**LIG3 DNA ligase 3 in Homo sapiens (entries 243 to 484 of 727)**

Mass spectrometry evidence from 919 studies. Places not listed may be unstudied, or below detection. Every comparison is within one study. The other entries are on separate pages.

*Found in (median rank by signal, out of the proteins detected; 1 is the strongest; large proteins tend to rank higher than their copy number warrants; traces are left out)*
• foreskin fibroblasts | rank 2100 of 7200 (1 study)
• K562 cells | rank 1900 of 6100 (21 studies, middle half 1700 to 2200)
• THP-1 cells | rank 1800 of 5500 (14 studies, middle half 1400 to 2200)
• HCT-15 cells | rank 1800 of 5400 (1 study)
• SU-DIPGXIII cells | rank 1300 of 2600 (1 study)
• KM12SM cells | rank 2000 of 6700 (1 study)
• EGI-1 cells | rank 1900 of 5800 (1 study)
• DAOY cells | rank 1900 of 5900 (2 studies, 1500 to 2300)
• osteoblasts | rank 2100 of 7100 (1 study)
• OCI cells | rank 1300 of 2900 (1 study)
• H441 cells | rank 2200 of 7700 (2 studies, 2100 to 2300)
• iPSC-derived endothelial cells | rank 2000 of 6700 (1 study)
• Hs 578T cells | rank 1900 of 5600 (2 studies, 1600 to 2100)
• MM.1S cells | rank 1900 of 5600 (8 studies, middle half 1400 to 2000)
• N/TERT-1 keratinocytes | rank 2100 of 6900 (1 study)
• ovarian tumor | rank 2200 of 7300 (3 studies, 2000 to 3600)
• iPSC-derived cortical neurons | rank 1900 of 5500 (2 studies, 1400 to 2300)
• MFM223 and MDA-MB-231 cells | rank 2100 of 6900 (1 study)
• U251 cells | rank 2100 of 6600 (2 studies, 1900 to 2200)
• UT-7 cells | rank 2000 of 5900 (1 study)
• vertebra | rank 1900 of 5700 (1 study)
• A375 cells | rank 2000 of 5900 (12 studies, middle half 1600 to 2100)
• SK-N-SH cells (Homo sapiens with Severe acute respiratory syndrome coronavirus 2) | rank 1700 of 4600 (1 study)
• ovarian carcinoma | rank 1700 of 4400 (1 study)
• MOLM-13 cells | rank 2000 of 5800 (3 studies, 1400 to 2900)
• NCH82 cells | rank 1300 of 2600 (1 study)
• SK-N-BE(2)-C cells | rank 1800 of 4700 (1 study)
• brainstem organoids | rank 1400 of 3000 (1 study)
• HaCaT cells | rank 2200 of 7100 (4 studies, 1100 to 2300)
• vertebra bone marrow | rank 1900 of 5400 (1 study)
• A549-hACE2 cells | rank 2100 of 6700 (1 study)
• colorectal cancer organoids | rank 2100 of 6300 (2 studies, 1400 to 2800)
• BeWo b30 cells | rank 1700 of 4000 (1 study)
• EBC-1 cells | rank 2200 of 7100 (1 study)
• ERα-CALUX cells | rank 1800 of 4700 (1 study)
• OE33 cells | rank 1800 of 4600 (2 studies, 1300 to 2200)
• low-grade serous ovarian carcinoma cell lines | rank 1900 of 5500 (1 study)
• U-87 MG cells | rank 2300 of 7900 (2 studies, 2300 to 2400)
• pancreatic cancer cells | rank 2100 of 6300 (3 studies, 2100 to 3700)
• RD cells | rank 2300 of 7700 (2 studies, 1700 to 3000)
• SD-1 cells | rank 2000 of 5700 (1 study)
• GAMG cells | rank 2200 of 7000 (2 studies, 2100 to 2300)
• retinal pigment epithelium | rank 2200 of 7100 (1 study)
• KM12C cells | rank 2200 of 6800 (1 study)
• iPSC-derived myoblasts | rank 2000 of 5700 (1 study)
• hTERT RPE-1 cells | rank 2400 of 7800 (2 studies, 2000 to 2800)
• CD34+ bone marrow cells | rank 1700 of 4100 (1 study)
• pancreatic duct-like organoids | rank 1900 of 5200 (2 studies, 1700 to 2100)
• brain organoids (Homo sapiens with Oropouche virus) | rank 1900 of 5200 (1 study)
• LN-229 cells | rank 1400 of 2900 (1 study)
• MCF-7 cells | rank 2100 of 6100 (22 studies, middle half 1700 to 2400)
• pelvis | rank 2000 of 5400 (1 study)
• A549-hACE2 cells (Homo sapiens with Severe acute respiratory syndrome coronavirus 2) | rank 2200 of 6700 (1 study)
• patient-derived tumoroids | rank 2200 of 6600 (1 study)
• ChiPS4 cells | rank 1700 of 3900 (1 study)
• tumor pericytes | rank 2000 of 5600 (1 study)
• RH36 cells | rank 1800 of 4300 (1 study)
• memory T cells | rank 2000 of 5500 (1 study)
• ACH-3P cells | rank 1400 of 2600 (1 study)
• MM6 cells | rank 2100 of 5900 (1 study)
• low-density neutrophils | rank 1600 of 3200 (1 study)
• P12-ICHIKAWA cells | rank 1600 of 3300 (1 study)
• HFFF-TERT fibroblasts (Homo sapiens with human cytomegalovirus) | rank 2100 of 5800 (1 study)
• intestine | rank 1400 of 2600 (1 study)
• UPMD2 cells | rank 1600 of 3200 (1 study)
• SaOS-2 cells | rank 2000 of 5400 (2 studies, 1900 to 2200)
• SUP-T1 cells | rank 1600 of 3100 (1 study)
• SET-2 cells | rank 2200 of 5900 (1 study)
• LOUCY cells | rank 1700 of 3600 (1 study)
• Mono-Mac-6 cells | rank 2200 of 6000 (1 study)
• MDA-MB-435 cells | rank 1300 of 2000 (1 study)
• T cells | rank 2000 of 4800 (4 studies, 1500 to 3100)
• SW620 cells | rank 2300 of 6800 (3 studies, 1600 to 2800)
• OVCAR-8 cells | rank 2300 of 6300 (2 studies, 2000 to 2500)
• KARPAS-45 cells | rank 1600 of 3400 (1 study)
• H4 cells | rank 2000 of 5100 (1 study)
• CHLA-266 cells | rank 1500 of 2700 (1 study)
• A2780 cells | rank 2400 of 7300 (3 studies)
• MCF10A cells | rank 2400 of 7200 (5 studies, 870 to 2700)
• RD cells (Homo sapiens with Enterovirus A71) | rank 1500 of 2600 (1 study)
• CD4+CCR6+ T cells | rank 2000 of 5000 (1 study)
• head and neck squamous cell carcinoma tumor | rank 2800 of 9200 (1 study)
• HepAD38 cells | rank 1900 of 4400 (1 study)
• HepG2 cells | rank 2300 of 6200 (19 studies, middle half 1800 to 2700)
• A549-ACE2 cells (Homo sapiens with Severe acute respiratory syndrome coronavirus 2) | rank 2200 of 5700 (3 studies, 1100 to 3200)
• intermediate monocytes | rank 1900 of 4100 (1 study)
• melanoma | rank 2500 of 7400 (2 studies, 1800 to 3200)
• breast tumor | rank 1900 of 4100 (7 studies, 1500 to 2400)
• MRC-5 cells | rank 2000 of 4700 (2 studies, 1800 to 2200)
• HT-1080 cells | rank 2300 of 6200 (4 studies, 1400 to 2700)
• induced hepatocytes | rank 2200 of 5900 (1 study)
• HMC3 cells | rank 2600 of 8100 (2 studies, 2300 to 3000)
• NLF cells | rank 1800 of 3600 (1 study)
• astrocytes (Homo sapiens with Human immunodeficiency virus 1 with Severe acute respiratory syndrome coronavirus 2) | rank 2200 of 5600 (1 study)
• OMM2.5 cells | rank 1700 of 3400 (1 study)
• A549-ACE2 cells | rank 2200 of 5700 (3 studies, 1000 to 3100)
• Caco-2 cells | rank 2200 of 5700 (4 studies, 1700 to 2600)
• iPSC-derived retinal pigment epithelium | rank 2600 of 7600 (1 study)
• MOLT-16 cells | rank 1700 of 3400 (1 study)
• A431 cells | rank 2700 of 8000 (2 studies, 2300 to 3000)
• SK-MEL-239 cells | rank 2000 of 4700 (1 study)
• UPMM2 cells | rank 1600 of 3000 (1 study)
• HEL cells | rank 2200 of 5500 (1 study)
• H460 cells | rank 2100 of 4800 (2 studies, 1900 to 2200)
• MNT-1 cells | rank 2300 of 5800 (2 studies, 2200 to 2400)
• MDA-MB-231 cells | rank 2300 of 5700 (23 studies, middle half 1600 to 2700)
• MEG-01 cells | rank 2600 of 7300 (2 studies, 2300 to 2800)
• Huh-7 Lunet cells | rank 1600 of 2700 (1 study)
• SF188 cells | rank 1600 of 2800 (1 study)
• HCT116 cells | rank 2300 of 5800 (27 studies, middle half 1800 to 2400)
• stem cell-derived cardiomyocyte aggregates | rank 1900 of 4000 (1 study)
• RT-112 cells | rank 1500 of 2600 (2 studies, 1400 to 1700)
• conventional CD4+ T cells | rank 1700 of 3000 (1 study)
• pancreatic tumor | rank 2800 of 8200 (2 studies, 2500 to 3100)
• frontal lobe | rank 1700 of 3000 (1 study)
• PC-3 and PC-3M cells | rank 1600 of 2600 (1 study)
• HFFF2 cells (Homo sapiens with Human betaherpesvirus 5) | rank 2600 of 6800 (1 study)
• HFFF2 cells | rank 2600 of 6700 (1 study)
• kidney tubulointerstitium | rank 2600 of 6800 (1 study)
• OV231 cells | rank 2700 of 7200 (1 study)
• UM-UC-3 cells | rank 2000 of 4100 (2 studies, 1900 to 2100)
• CHME3 cells | rank 1900 of 3800 (1 study)
• placental villi (Homo sapiens with Zika virus) | rank 1800 of 3200 (1 study)
• astrocytes (Homo sapiens with Severe acute respiratory syndrome coronavirus 2) | rank 2400 of 5600 (1 study)
• breast | rank 2600 of 6600 (2 studies, 1400 to 3800)
• kidney organoids | rank 1900 of 3500 (1 study)
• urothelial tumor cells | rank 1900 of 3700 (1 study)
• OVCAR-3 cells | rank 3000 of 8700 (2 studies, 2900 to 3000)
• pelvis bone marrow | rank 2300 of 5500 (1 study)
• THP-1 cells (Homo sapiens with Semliki Forest virus) | rank 2200 of 4900 (1 study)
• LS174T cells | rank 2500 of 6000 (1 study)
• ALL-SIL cells | rank 1800 of 3300 (1 study)
• HPB-ALL cells | rank 1800 of 3200 (1 study)
• ARPE-19 cells | rank 2600 of 6600 (2 studies, 2200 to 3000)
• Huh7 xenograft tumor (Homo sapiens with Mus musculus) | rank 2100 of 4400 (1 study)
• placental villi | rank 1800 of 3200 (1 study)
• trophoblast stem cells | rank 2300 of 5200 (2 studies, 1800 to 2900)
• DLD-1 cells | rank 2400 of 5600 (6 studies, 940 to 4000)
• astrocytes | rank 2400 of 5600 (1 study)
• NCI-H292 cells | rank 2500 of 6000 (1 study)
• craniopharyngioma | rank 1900 of 3600 (1 study)
• MelJuSo cells | rank 2300 of 5000 (2 studies, 2100 to 2400)
• CCRF-CEM cells | rank 2000 of 3600 (1 study)
• NCI-H1975 cells | rank 2400 of 5500 (2 studies, 1700 to 3100)
• A549 cells (Homo sapiens with Influenza B virus) | rank 2400 of 5300 (1 study)
• granulosa cells | rank 2300 of 5200 (2 studies, 2100 to 2600)
• H4 neuroglioma cells | rank 1900 of 3500 (1 study)
• exocrine pancreas | rank 2500 of 5800 (2 studies, 2300 to 2800)
• SEM cells | rank 3000 of 8100 (1 study)
• NCI-H838 cells | rank 1900 of 3100 (1 study)
• LGG275 astrocytoma cells | rank 2400 of 5300 (1 study)
• pancreatic neuroendocrine neoplasm | rank 2800 of 7000 (1 study)
• breast cell lines | rank 1600 of 2300 (1 study)
• monocytes | rank 1900 of 3400 (2 studies, 1900 to 2000)
• HD-MB03 cells | rank 2200 of 4300 (2 studies, 2000 to 2400)
• Calu-3 cells | rank 2900 of 7400 (2 studies, 1900 to 3900)
• teratoma | rank 2000 of 3400 (1 study)
• cholangiocytes | rank 2900 of 7500 (1 study)
• HSMM-C3 cells | rank 2100 of 4100 (1 study)
• regulatory T cells | rank 1900 of 3100 (1 study)
• OECM-1 cells | rank 2700 of 6700 (1 study)
• thymus | rank 1900 of 3100 (1 study)
• neutrophils | rank 1900 of 3200 (3 studies, 1700 to 2500)
• colon organoids | rank 2500 of 5400 (2 studies, 2300 to 2700)
• Panc-1 cells | rank 2700 of 6600 (5 studies, 1400 to 3400)
• SNU-387 cells | rank 2700 of 6300 (2 studies)
• pancreatic islets | rank 2600 of 5800 (2 studies, 1300 to 3900)
• esophagus | rank 2600 of 5900 (2 studies, 2400 to 2900)
• metastatic pancreatic ductal adenocarcinoma tumor | rank 2800 of 7000 (1 study)
• CD3+ T cells | rank 1900 of 3100 (1 study)
• SK-OV-3 cells | rank 2400 of 4800 (3 studies, 1700 to 2700)
• HUVEC | rank 2800 of 6500 (5 studies, 1900 to 3800)
• RMG-1 cells | rank 1700 of 2500 (1 study)
• exocrine pancreas parenchyma | rank 2600 of 5900 (1 study)
• lung microvascular endothelial cells | rank 2300 of 4600 (1 study)
• skin | rank 2400 of 5000 (4 studies, 830 to 3200)
• pancreas | rank 2700 of 6200 (3 studies, 2700 to 3200)
• BJ-5ta cells | rank 2800 of 6400 (1 study)
• heart left ventricle | rank 2500 of 5300 (2 studies, 720 to 4300)
• SW48 cells | rank 2000 of 3400 (1 study)
• HPAC cells | rank 2700 of 6100 (1 study)
• colon mucosa | rank 2400 of 4600 (2 studies, 2100 to 2600)
• dentate gyrus | rank 2500 of 4900 (1 study)
• SK-MEL-147 cells | rank 3200 of 8000 (1 study)
• blood neutrophils | rank 2200 of 4000 (6 studies, 1700 to 2500)
• GP2d cells | rank 2800 of 6200 (1 study)
• RPTEC/TERT1 cells | rank 2200 of 4000 (1 study)
• liver | rank 2800 of 6200 (4 studies, 2100 to 4500)
• LX-2 cells | rank 3000 of 7300 (2 studies, 2900 to 3200)
• cardiac microtissue | rank 2100 of 3300 (1 study)
• Panc 10.05 cells | rank 2600 of 5500 (1 study)
• CD8+ CAR-T cells | rank 2900 of 6400 (1 study)
• prostate cancer cells | rank 3300 of 8400 (2 studies, 2200 to 4400)
• OKF6/TERT1 cells | rank 2300 of 4100 (1 study)
• MUTZ-3 cells | rank 2300 of 4200 (1 study)
• urothelial tumoroids | rank 2200 of 3800 (1 study)
• mammary epithelial and breast cancer cell lines | rank 2400 of 4300 (1 study)
• colorectal tumor | rank 2800 of 6100 (3 studies, 2700 to 4400)
• JHOC-5 cells | rank 3000 of 6900 (2 studies, 2700 to 3300)
• PEER cells | rank 2100 of 3400 (1 study)
• monocytes (Homo sapiens with Zika virus) | rank 1900 of 2800 (1 study)
• brain microvascular endothelial cells | rank 2600 of 5100 (4 studies, 2500 to 4100)
• chronic lymphocytic leukemia cells | rank 2300 of 3800 (3 studies, 2000 to 2500)
• 2102Ep cells | rank 2100 of 3200 (1 study)
• NCI-H2030 cells | rank 2800 of 5600 (2 studies, 2600 to 2900)
• skull | rank 2400 of 4200 (2 studies, 2100 to 2700)
• HFF-1 cells | rank 3100 of 7200 (2 studies, 2500 to 3800)
• induced regulatory T cells | rank 2200 of 3500 (1 study)
• OVSAHO cells | rank 2600 of 5000 (1 study)
• HSB-2 cells | rank 2100 of 3300 (1 study)
• Purkinje cells | rank 2200 of 3400 (1 study)
• blastocyst | rank 2800 of 5800 (1 study)
• HK-2 cells (Homo sapiens with Severe acute respiratory syndrome coronavirus 2) | rank 2500 of 4300 (1 study)
• 451Lu cells | rank 2400 of 4000 (1 study)
• brain | rank 3000 of 6300 (1 study)
• colon | rank 2500 of 4400 (4 studies, 1600 to 3200)
• BLM cells | rank 3300 of 7700 (1 study)
• kidney | rank 2400 of 3900 (1 study)
• HSC-6 cells | rank 2200 of 3200 (1 study)
• OV81.2 cells | rank 3300 of 7200 (1 study)
• imBMEP-A cells | rank 2300 of 3500 (1 study)
• liver sinusoidal endothelial cells | rank 3200 of 6800 (1 study)
• HPNE cells | rank 2700 of 4900 (1 study)
• skull bone marrow | rank 2500 of 4300 (1 study)
• nasal mucosa | rank 2400 of 4000 (1 study)
• activated CD4+ T cells | rank 2300 of 3400 (1 study)
• kidney tubules | rank 2700 of 5000 (1 study)
• keratinocytes | rank 2600 of 4400 (2 studies, 2300 to 2800)
• skin fibroblasts | rank 3000 of 5700 (3 studies, 1700 to 3200)
• RERF-LC-KJ cells | rank 2300 of 3300 (1 study)
• hepatocytes | rank 2900 of 5200 (1 study)
• LPS141 cells | rank 3200 of 6600 (1 study)
• liver metastasis | rank 3300 of 7000 (1 study)
• SK-HEP-1 cells | rank 2400 of 3600 (1 study)
• NIH:OVCAR-3 cells | rank 2800 of 4900 (1 study)
• colorectal adenoma | rank 2900 of 5200 (2 studies, 2600 to 3200)
• gingival fibroblasts (Homo sapiens with Human alphaherpesvirus 1) | rank 2900 of 5200 (1 study)
• DU145 cells | rank 3200 of 6200 (2 studies, 2900 to 3500)
• choroid plexus organoids | rank 3200 of 6300 (1 study)
• lung | rank 3800 of 8800 (3 studies, 1500 to 3800)
• THP-1 macrophages | rank 3000 of 5500 (3 studies, 1800 to 3400)
• PC-3 cells | rank 3500 of 7200 (6 studies, 2300 to 5200)